# Dmel\CG13369 – Ribokinase in Drosophila melanogaster

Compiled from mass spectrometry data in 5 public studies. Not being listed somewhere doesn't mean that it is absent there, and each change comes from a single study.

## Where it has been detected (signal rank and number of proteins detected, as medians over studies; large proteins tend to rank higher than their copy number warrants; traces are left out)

larva [#2400 of 5100 (2 studies, 1900 to 3000)]
head [#2800 of 5100 (2 studies, 2500 to 3000)]
prepupa [#4300 of 6900 (1 study)]

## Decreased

salm knockdown vs wild type [indirect flight muscles of adult Drosophila melanogaster]: 1.7x (n=2)

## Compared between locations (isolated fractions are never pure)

jump muscle vs flight muscle [Drosophila melanogaster]: 1.9x lower (n=2)